# Clostridioides difficile pfo, Pyruvate:ferredoxin oxidoreductase

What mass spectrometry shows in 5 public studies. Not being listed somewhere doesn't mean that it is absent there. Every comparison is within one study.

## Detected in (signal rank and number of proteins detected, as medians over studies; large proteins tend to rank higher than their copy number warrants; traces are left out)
  cultured cells (Clostridioides difficile with Agathobacter rectalis) — no. 7 of 1700 (1 study)
  cultured cells — no. 29 of 1600 (3 studies, 29 to 32)
  spores — no. 620 of 1100 (1 study)

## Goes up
  co-culture with Agathobacter rectalis vs mono-culture — Clostridioides difficile 630 grown anaerobically in mGAM medium — 2.3x (n=4)

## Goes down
  spores vs vegetative cells — spores of Clostridioides difficile 630 vs vegetative cells of Clostridioides difficile 630 grown in culture — 1.7x (n=3)